Amuc_1213 Uncharacterized protein, Akkermansia muciniphila [B2URF3]

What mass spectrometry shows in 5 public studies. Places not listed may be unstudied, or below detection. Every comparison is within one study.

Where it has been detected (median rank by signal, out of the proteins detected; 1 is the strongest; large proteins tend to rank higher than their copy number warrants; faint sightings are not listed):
• cultured cells	no. 240 of 710 (3 studies, 16 to 390)
• feces (Mus musculus with Bacteroides caecimuris with Akkermansia muciniphila)	no. 1300 of 3900 (1 study)

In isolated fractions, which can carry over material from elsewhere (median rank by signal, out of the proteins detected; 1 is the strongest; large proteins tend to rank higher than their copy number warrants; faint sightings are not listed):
• cultured cells, EV-free supernatant	no. 57 of 1000 (1 study)

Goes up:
• added Akkermansia muciniphila vs Bacteroides caecimuris alone, in control mice — feces of gnotobiotic mice colonized with Bacteroides caecimuris — quantified only in wild type, +Akkermansia (n=6)
• added Akkermansia muciniphila vs Bacteroides caecimuris alone, in Hsp60-deleted mice — feces of gnotobiotic mice colonized with Bacteroides caecimuris — quantified only in Hsp60 deletion, +Akkermansia (n=6)

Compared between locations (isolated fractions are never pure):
• extracellular vesicles vs EV-free supernatant — secreted fractions of Akkermansia muciniphila culture medium — 20-fold lower (n=3)